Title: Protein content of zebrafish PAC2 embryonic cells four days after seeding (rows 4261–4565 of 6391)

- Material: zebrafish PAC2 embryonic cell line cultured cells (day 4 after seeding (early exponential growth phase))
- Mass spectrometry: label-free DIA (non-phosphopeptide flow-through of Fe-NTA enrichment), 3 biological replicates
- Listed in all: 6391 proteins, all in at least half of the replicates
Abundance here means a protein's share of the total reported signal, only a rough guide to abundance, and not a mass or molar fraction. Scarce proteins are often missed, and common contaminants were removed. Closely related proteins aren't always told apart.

4261. proza, Protein Z, vitamin K-dependent plasma glycoprotein a | 28 ppm
4262. ddhd1b, DDHD domain-containing 1b | 28 ppm
4263. ENSBTAP00000055657 | 28 ppm
4264. kin, DNA/RNA-binding protein KIN17 | 28 ppm
4265. pspc1, Paraspeckle component 1 | 28 ppm
4266. smndc1, Survival of motor neuron-related-splicing factor 30 | 28 ppm
4267. fen1, Flap endonuclease 1 | 28 ppm
4268. als2b, Alsin isoform X5 | 28 ppm
4269. ltn1, E3 ubiquitin-protein ligase listerin | 28 ppm
4270. A0A8M6YXD0 | 28 ppm
4271. mkln1, Mkln1 protein | 28 ppm
4272. chrac1, Chromatin accessibility complex protein 1 | 28 ppm
4273. gstz1, Maleylacetoacetate isomerase | 28 ppm
4274. aldh2.1, aldehyde dehydrogenase (NAD(+)) | 28 ppm
4275. si:ch211-31o18.2, Novel protein | 28 ppm
4276. cryabb, Alpha-crystallin B chain | 28 ppm
4277. prdm11, PR domain-containing protein 11 isoform X2 | 28 ppm, detected in 2 of 3
4278. dennd4a, C-myc promoter-binding protein isoform X1 | 28 ppm
4279. rnf20, E3 ubiquitin protein ligase | 28 ppm
4280. paxx, PAXX non-homologous end joining factor | 28 ppm
4281. A0A8M9P5J1 | 28 ppm, detected in 2 of 3
4282. zmp:0000000624, Protein cholesin isoform X1 | 28 ppm
4283. sim1a, Single-minded homolog 1-A | 28 ppm
4284. vtg1, Vitellogenin 1 | 28 ppm, detected in 2 of 3
4285. si:ch211-222l21.1, Prothymosin alpha | 28 ppm
4286. paxbp1, PAX3 and PAX7-binding protein 1 | 28 ppm
4287. rfx1b, MHC class II regulatory factor RFX1 isoform X2 | 28 ppm
4288. LOC558721, Uncharacterized protein | 28 ppm
4289. nup188, Nucleoporin NUP188 | 28 ppm
4290. mrc2, C-type mannose receptor 2 | 28 ppm
4291. cdc40, Pre-mRNA-processing factor 17 | 28 ppm
4292. agtrap, Angiotensin II receptor-associated protein | 28 ppm
4293. qrsl1, Glutamyl-tRNA(Gln) amidotransferase subunit A, mitochondrial | 28 ppm
4294. grm7, Metabotropic glutamate receptor 7 | 28 ppm
4295. stim2b, Stromal interaction molecule 2 | 28 ppm
4296. im:7148473, Uncharacterized protein LOC767645 | 28 ppm
4297. A0A8M2BDM8 | 28 ppm
4298. dido1, Death-inducer obliterator 1 | 28 ppm
4299. rpusd4, Pseudouridylate synthase RPUSD4, mitochondrial | 28 ppm
4300. u2surp, U2 snRNP-associated SURP motif-containing protein | 28 ppm
4301. hyal2b, Hyaluronidase | 28 ppm
4302. zgc:123258, Uncharacterized protein LOC641502 precursor | 28 ppm
4303. b2ml, Beta-2-microglobulin | 28 ppm
4304. polr2i, DNA-directed RNA polymerase subunit | 28 ppm
4305. slc25a32b, Solute carrier family 25 member 32 | 28 ppm
4306. nipblb, Nipped-B-like protein B | 28 ppm
4307. lyn, Tyrosine-protein kinase | 28 ppm
4308. cip2a, Protein CIP2A isoform X2 | 27 ppm
4309. tspan7, Tetraspanin | 27 ppm
4310. rps6ka4, Ribosomal protein S6 kinase | 27 ppm
4311. osbpl11, Oxysterol-binding protein | 27 ppm
4312. arb2a, Cotranscriptional regulator ARB2A homolog | 27 ppm
4313. kalrnb, Kalirin RhoGEF kinase b | 27 ppm
4314. hibch, 3-hydroxyisobutyryl-CoA hydrolase, mitochondrial | 27 ppm
4315. myo1ea, Osteoclast-stimulating factor 1 | 27 ppm
4316. si:ch211-243j20.2, Uridine-cytidine kinase | 27 ppm
4317. clpxb, ATP-dependent clpX-like chaperone, mitochondrial | 27 ppm
4318. A0A8M2BK69 | 27 ppm
4319. gal3st2, Galactose-3-O-sulfotransferase 2 | 27 ppm
4320. ptrh1, peptidyl-tRNA hydrolase | 27 ppm
4321. map2k4b, mitogen-activated protein kinase kinase | 27 ppm
4322. zgc:112496, Uncharacterized protein LOC541336 | 27 ppm
4323. wu:fa11g10, Ferritin | 27 ppm, detected in 2 of 3
4324. mrpl41, Large ribosomal subunit protein mL41 | 27 ppm
4325. capn1, Calpain-1 catalytic subunit | 27 ppm
4326. atp5pb, ATP synthase subunit b | 27 ppm
4327. dync2i2, WD repeat domain 34 | 27 ppm
4328. sin3ab, Paired amphipathic helix protein Sin3a | 27 ppm
4329. cln5, Bis(monoacylglycero)phosphate synthase CLN5 | 27 ppm
4330. dnase2, Deoxyribonuclease-2-alpha | 27 ppm
4331. pdap1b, Pdgfa associated protein 1 | 27 ppm
4332. npr2, Guanylate cyclase | 27 ppm
4333. grk4, G protein-coupled receptor kinase | 27 ppm
4334. cog7, Conserved oligomeric Golgi complex subunit 7 | 27 ppm
4335. rabgef1l, RAB guanine nucleotide exchange factor (GEF) 1 | 27 ppm
4336. hpse, Heparanase | 27 ppm
4337. npm3, Nucleophosmin/nucleoplasmin, 3 | 27 ppm
4338. chtopa, Chromatin target of PRMT1a isoform X1 | 27 ppm
4339. A0A8M3AQ00 | 27 ppm
4340. fam76b, Protein FAM76B | 27 ppm
4341. eya4, Eyes absent homolog | 27 ppm
4342. A0A8M9PAR8 | 27 ppm
4343. eif1, Eukaryotic translation initiation factor 1 | 27 ppm
4344. usp11, Ubiquitin carboxyl-terminal hydrolase | 27 ppm
4345. A0A8M9P7C1 | 27 ppm
4346. rab11fip2, Rab11 family-interacting protein 2 | 27 ppm
4347. ralbp1, RalA-binding protein 1 | 27 ppm
4348. desi1b, palmitoyl-protein hydrolase | 27 ppm
4349. adpgk, ADP-dependent glucokinase | 27 ppm
4350. nfkb2, Nuclear factor NF-kappa-B p105 subunit | 27 ppm, detected in 2 of 3
4351. cfdp1, Craniofacial development protein 1 | 27 ppm
4352. hif1an, Hypoxia-inducible factor 1-alpha inhibitor | 27 ppm
4353. A0A8M6YU25 | 27 ppm
4354. rab24, Ras-related protein Rab-24 | 27 ppm
4355. st3gal3a, CMP-N-acetylneuraminate-beta-1,4-galactoside alpha-2,3-sialyltransferase | 27 ppm
4356. adcy6b, adenylate cyclase | 27 ppm
4357. saal1, Protein saal1 | 27 ppm
4358. mettl14, N(6)-adenosine-methyltransferase non-catalytic subunit METTL14 | 27 ppm
4359. inpp5ka, Inositol polyphosphate 5-phosphatase Ka | 27 ppm
4360. A0A8M1RHJ2 | 27 ppm
4361. nbeal1, Neurobeachin-like protein 2 | 27 ppm
4362. kdsr, 3-dehydrosphinganine reductase | 27 ppm
4363. lrrfip2, Leucine-rich repeat flightless-interacting protein 2 | 27 ppm
4364. zgc:154077, Protein C12orf4 homolog | 27 ppm
4365. pip4k2c, Phosphatidylinositol 5-phosphate 4-kinase type-2 gamma | 27 ppm
4366. tsnax, Translin-associated protein X | 27 ppm
4367. rapgef2b, Rap guanine nucleotide exchange factor 2 | 27 ppm
4368. rnls, Renalase isoform X1 | 27 ppm
4369. golga4, Golgin subfamily A member 4 isoform X1 | 27 ppm
4370. slc25a51b, Solute carrier family 25 member 51b | 27 ppm
4371. nav1a, Neuron navigator 1 | 27 ppm
4372. si:ch211-154o6.3, Novel protein | 27 ppm
4373. alg3, Dol-P-Man:Man(5)GlcNAc(2)-PP-Dol alpha-1,3-mannosyltransferase | 27 ppm
4374. A0A8M1Q7X2 | 27 ppm
4375. msraa, Mitochondrial peptide methionine sulfoxide reductase | 27 ppm
4376. snx15, Sorting nexin-15 | 27 ppm
4377. mhc1zea, Major histocompatibility complex class I ZEA isoform X1 | 27 ppm
4378. vps72a, Vacuolar protein sorting-associated protein 72 homolog | 27 ppm
4379. mrpl22, Large ribosomal subunit protein uL22m | 27 ppm
4380. si:dkey-276j7.1, Si:dkey-276j7.1 | 27 ppm
4381. A0A8M1QLH0 | 27 ppm
4382. hycc1, Hyccin | 27 ppm
4383. dusp11, RNA/RNP complex-1-interacting phosphatase | 27 ppm
4384. pitpnbl, Phosphatidylinositol transfer protein beta isoform | 27 ppm
4385. arl8bb, ADP-ribosylation factor-like 8Bb | 27 ppm
4386. rcn2, Zgc:110594 | 27 ppm
4387. map4k5, Mitogen-activated protein kinase kinase kinase kinase | 27 ppm
4388. mfsd5, Molybdate-anion transporter | 27 ppm
4389. nudcd2, NudC domain-containing 2 | 27 ppm
4390. slc25a10b, Mitochondrial dicarboxylate carrier | 26 ppm
4391. rtn3, Reticulon | 26 ppm
4392. nr2f6a, Nuclear receptor subfamily 2 group F member 6 | 26 ppm
4393. ppp2caa, Serine/threonine-protein phosphatase | 26 ppm, detected in 2 of 3
4394. gna13b, Guanine nucleotide binding protein (G protein), alpha 13b | 26 ppm
4395. mrpl15, Large ribosomal subunit protein uL15m | 26 ppm
4396. gipc2, GAIP c-terminus interacting protein 2 | 26 ppm
4397. traf2b, TNF receptor-associated factor | 26 ppm
4398. arl15b, ADP-ribosylation factor-like protein 15 | 26 ppm
4399. A0A8M6YZM1 | 26 ppm
4400. atxn3, ubiquitinyl hydrolase 1 | 26 ppm
4401. kctd9a, BTB/POZ domain-containing protein KCTD9 | 26 ppm
4402. rictora, Rapamycin-insensitive companion of mTOR isoform X2 | 26 ppm
4403. si:ch73-212j7.3, Pleckstrin homology domain-containing family G member 3 isoform X1 | 26 ppm
4404. nmnat3, Nicotinamide-nucleotide adenylyltransferase | 26 ppm
4405. prrc2a, Proline-rich coiled-coil 2A | 26 ppm
4406. wdr45, WD repeat domain phosphoinositide-interacting protein 4 | 26 ppm
4407. ltv1, Protein LTV1 homolog | 26 ppm
4408. dlg3, Disks large homolog 3 isoform X16 | 26 ppm
4409. flvcr1, Choline/ethanolamine transporter FLVCR1 | 26 ppm
4410. si:ch211-213a13.1, Carcinoembryonic antigen-related cell adhesion molecule 1 | 26 ppm
4411. cdc42bpab, Serine/threonine-protein kinase MRCK alpha | 26 ppm
4412. pou2f1b, POU domain protein | 26 ppm
4413. osbpl6, Oxysterol-binding protein | 26 ppm
4414. ugt5b1, UDP glucuronosyltransferase 5 family polypeptide b1 | 26 ppm
4415. pold3, DNA polymerase delta subunit 3 | 26 ppm
4416. exoc5, Exocyst complex component 5 | 26 ppm
4417. edil3a, EGF-like repeat and discoidin I-like domain-containing protein 3 isoform X1 | 26 ppm
4418. ciz1a, Cdkn1a-interacting zinc finger protein 1a | 26 ppm
4419. itga9, Integrin alpha-9 | 26 ppm
4420. fanci, Fanconi anemia group I protein isoform X1 | 26 ppm
4421. mta2, Metastasis-associated 1 family, member 2 | 26 ppm
4422. rogdi, Protein rogdi homolog | 26 ppm
4423. apbb1, Amyloid beta (A4) precursor protein-binding, family B, member 1 (Fe65) | 26 ppm
4424. ap3s2, AP-3 complex subunit sigma-2 | 26 ppm
4425. zgc:171679, Neoverrucotoxin subunit alpha | 26 ppm
4426. rhbdf1, Inactive rhomboid protein 1 | 26 ppm
4427. yeats2, YEATS domain-containing protein 2 | 26 ppm
4428. prpf38b, Pre-mRNA-splicing factor 38B | 26 ppm
4429. renbp, N-acylglucosamine 2-epimerase | 26 ppm
4430. tgoln2, Si:ch1073-392o20.2 | 26 ppm
4431. znf207a, BUB3-interacting and GLEBS motif-containing protein ZNF207a isoform X1 | 26 ppm
4432. diablob, Direct IAP-binding protein with low pI | 26 ppm
4433. vma21, Vacuolar ATPase assembly integral membrane protein vma21 | 26 ppm
4434. slmapa, Sarcolemmal membrane-associated protein | 26 ppm
4435. arfip2b, Arfaptin-2b isoform X7 | 26 ppm
4436. samm50b, Sorting and assembly machinery component 50 homolog B | 26 ppm
4437. arhgap21b, Rho GTPase-activating protein 21 isoform X2 | 26 ppm
4438. ldlrap1a, Low density lipoprotein receptor adapter protein 1a isoform X1 | 26 ppm
4439. ccdc43, Coiled-coil domain-containing protein 43 | 26 ppm
4440. tcea2, Transcription elongation factor | 26 ppm
4441. marcksa, Myristoylated alanine-rich C-kinase substrate | 26 ppm
4442. alg8, Alpha-1,3-glucosyltransferase | 26 ppm
4443. eps15l1a, Epidermal growth factor receptor substrate 15-like 1 isoform X5 | 26 ppm
4444. rmnd5b, E3 ubiquitin-protein transferase RMND5B | 26 ppm
4445. ptpn21, Tyrosine-protein phosphatase non-receptor type | 26 ppm
4446. ube2z, Ubiquitin-conjugating enzyme E2 Z | 26 ppm
4447. lmcd1, LIM and cysteine-rich domains 1 | 26 ppm
4448. maip1, M-AAA protease-interacting protein 1, mitochondrial | 26 ppm
4449. kifc1, Kinesin-like protein | 26 ppm
4450. A0A8M9PZB2 | 26 ppm
4451. st3gal5, Lactosylceramide alpha-2,3-sialyltransferase | 26 ppm
4452. riok2, Serine/threonine-protein kinase RIO2 | 26 ppm
4453. urb1, Nucleolar pre-ribosomal-associated protein 1 | 26 ppm
4454. arpp19a, cAMP-regulated phosphoprotein 19a | 26 ppm
4455. git2b, Zgc:158416 | 26 ppm
4456. retreg3, Reticulophagy regulator 3 | 26 ppm
4457. tmem263, Transmembrane protein 263 | 26 ppm
4458. mrpl54, Large ribosomal subunit protein mL54 | 26 ppm
4459. mib1, E3 ubiquitin-protein ligase mib1 | 26 ppm
4460. sbf1, Myotubularin-related protein 5 isoform X1 | 26 ppm
4461. stat1b, Signal transducer and activator of transcription | 26 ppm
4462. armc1, Armadillo repeat-containing protein 1 | 26 ppm
4463. serpina10a, Serpin peptidase inhibitor, clade A (Alpha-1 antiproteinase, antitrypsin), member 10a precursor | 26 ppm
4464. nudcd1, NudC domain-containing protein 1 | 26 ppm
4465. kif20a, Kinesin-like protein | 26 ppm
4466. rpf2, Ribosome production factor 2 homolog | 26 ppm
4467. A0A8M6Z1D1 | 26 ppm
4468. shpk, Sedoheptulokinase | 26 ppm
4469. usp34, Ubiquitin carboxyl-terminal hydrolase 34 | 26 ppm
4470. numbl, Numb-like protein | 26 ppm
4471. dkk2, Dickkopf-related protein 2 precursor | 26 ppm
4472. ccdc22, Coiled-coil domain-containing protein 22 | 26 ppm
4473. dlgap4b, Discs, large (Drosophila) homolog-associated protein 4b | 25 ppm
4474. memo1, Protein MEMO1 | 25 ppm
4475. edf1, Endothelial differentiation-related factor 1 homolog | 25 ppm
4476. fkbp15b, peptidylprolyl isomerase | 25 ppm
4477. scyl3, Protein-associating with the carboxyl-terminal domain of ezrin | 25 ppm
4478. tpk2, Si:dkey-6n6.2 | 25 ppm
4479. dennd11, DENN domain-containing protein 11 | 25 ppm
4480. babam1, BRISC and BRCA1-A complex member 1 | 25 ppm
4481. nt5c3, Cytosolic 5'-nucleotidase 3 | 25 ppm
4482. lcmt1, Leucine carboxyl methyltransferase 1 | 25 ppm
4483. rxrba, Retinoic acid receptor RXR-beta-A | 25 ppm
4484. mrpl28, Large ribosomal subunit protein bL28m | 25 ppm
4485. cers5, Ceramide synthase 5 | 25 ppm
4486. A0A8M9Q967 | 25 ppm
4487. otulinb, OTU deubiquitinase with linear linkage specificity b isoform X1 | 25 ppm, detected in 2 of 3
4488. pbx4, Pre-B-cell leukemia transcription factor 1 | 25 ppm
4489. ints7, Integrator complex subunit 7 | 25 ppm
4490. si:ch73-173p19.1, Si:ch73-173p19.1 | 25 ppm
4491. eif1b, Eukaryotic Translation initiation factor 1B | 25 ppm
4492. sp100.1, Nuclear body protein SP140-like protein isoform X1 | 25 ppm
4493. otud7b, ubiquitinyl hydrolase 1 | 25 ppm
4494. pik3r4, non-specific serine/threonine protein kinase | 25 ppm
4495. A0A8M9Q174 | 25 ppm
4496. dlg1a, Disks large homolog 1 | 25 ppm
4497. plgrkt, Plasminogen receptor (KT) | 25 ppm
4498. rin2a, Ras and Rab interactor 2 | 25 ppm
4499. echdc1, Ethylmalonyl-CoA decarboxylase | 25 ppm
4500. gcfc2, Intron Large complex component GCFC2 | 25 ppm
4501. gpn3, GPN-loop GTPase 3 | 25 ppm
4502. synrg, Synergin gamma isoform X7 | 25 ppm
4503. lgmn, Legumain | 25 ppm
4504. senp3a, SUMO-specific peptidase 3a | 25 ppm
4505. ppp1r8b, Nuclear inhibitor of protein phosphatase 1 | 25 ppm
4506. sts, Steroid sulfatase (microsomal), isozyme S | 25 ppm
4507. plpp6, Polyisoprenoid diphosphate/phosphate phosphohydrolase PLPP6 | 25 ppm
4508. pip4k2ab, Phosphatidylinositol 5-phosphate 4-kinase type-2 alpha | 25 ppm
4509. A0A8M9PS55 | 25 ppm
4510. prrc1, Protein PRRC1 | 25 ppm
4511. ndufaf7, Protein arginine methyltransferase NDUFAF7, mitochondrial | 25 ppm
4512. arpc5lb, Actin-related protein 2/3 complex subunit 5 | 25 ppm
4513. zgc:109753, Fish-egg lectin-like isoform X1 | 25 ppm
4514. creld2, Cysteine-rich with EGF-like domain protein 2 | 25 ppm
4515. arfrp1, ADP-ribosylation factor-related protein 1 | 25 ppm
4516. tmem168b, Transmembrane protein 168b | 25 ppm
4517. cnpy2, Canopy 2 | 25 ppm
4518. snx5, Sorting nexin | 25 ppm
4519. A0A8M3ANB2 | 25 ppm
4520. prkacbb, cAMP-dependent protein kinase | 25 ppm
4521. lin9, Protein lin-9 homolog | 25 ppm
4522. eef1akmt1, EEF1A lysine methyltransferase 1 | 25 ppm
4523. epha3, receptor protein-tyrosine kinase | 25 ppm
4524. A0A8M9PC53 | 25 ppm
4525. antxr1c, Anthrax toxin receptor 1 | 25 ppm
4526. marc1, Mitochondrial amidoxime-reducing component 1 | 25 ppm
4527. tmem186, Transmembrane protein 186 | 25 ppm, detected in 2 of 3
4528. ascc1, Activating signal cointegrator 1 complex subunit 1 | 25 ppm
4529. csde1, Cold shock domain-containing protein E1 | 25 ppm
4530. maea, E3 ubiquitin-protein transferase MAEA | 25 ppm
4531. rpusd2, Pseudouridylate synthase RPUSD2 | 25 ppm
4532. psen1, Presenilin-1 | 25 ppm
4533. dpf2l, D4, zinc and double PHD fingers family 2,-like | 25 ppm
4534. bcl9, B-cell CLL/lymphoma 9 protein isoform X1 | 25 ppm
4535. sec22a, SEC22 homolog A, vesicle-trafficking protein | 25 ppm
4536. pld3, 5'-3' exonuclease PLD3 | 25 ppm
4537. naa20, N-alpha-acetyltransferase 20 | 25 ppm
4538. dcp1b, 5'-(N(7)-methylguanosine 5'-triphospho)-[mRNA] hydrolase | 25 ppm
4539. rbm15b, Zgc:175165 protein | 25 ppm
4540. tanc1b, Protein TANC1 isoform X4 | 25 ppm
4541. arhgef25a, Rho guanine nucleotide exchange factor 25 | 25 ppm
4542. pdzd8, PDZ domain-containing 8 | 25 ppm
4543. LOC100333521, Cathepsin Z | 25 ppm
4544. pof1b, POF1B actin binding protein | 25 ppm
4545. stxbp2, Syntaxin-binding protein 2 | 25 ppm
4546. p3h2, procollagen-proline 3-dioxygenase | 25 ppm
4547. elp4, Elongator complex protein 4 | 25 ppm
4548. rad9a, Cell cycle checkpoint control protein | 25 ppm
4549. slc30a1a, Zinc transporter 1a isoform X1 | 25 ppm
4550. fbxw2, F-box/WD repeat-containing protein 2 | 25 ppm
4551. mboat2a, Lysophospholipid acyltransferase 2 | 25 ppm
4552. dnaja3b, DnaJ homolog subfamily A member 3, mitochondrial | 25 ppm
4553. si:ch211-251b21.1, Glutamate receptor | 25 ppm
4554. acbd6, Acyl-CoA-binding domain-containing protein 6 | 25 ppm
4555. tstd1, Si:dkey-34l15.1 | 25 ppm
4556. ndufb9, NADH dehydrogenase [ubiquinone] 1 beta subcomplex subunit 9 | 25 ppm
4557. cyp46a1.2, Cholesterol 24-hydroxylase | 25 ppm
4558. heatr6, HEAT repeat-containing protein 6 | 25 ppm
4559. mpp1, 55 kDa erythrocyte membrane protein | 24 ppm
4560. cops5, COP9 signalosome complex subunit 5 | 24 ppm
4561. si:ch73-390b10.2, Golgi pH regulator | 24 ppm
4562. mex3a, Mex-3 RNA binding family member A | 24 ppm
4563. xpo6, Exportin-6 | 24 ppm
4564. rtf1, RNA polymerase-associated protein RTF1 homolog | 24 ppm
4565. opa3, Optic atrophy 3 protein homolog | 24 ppm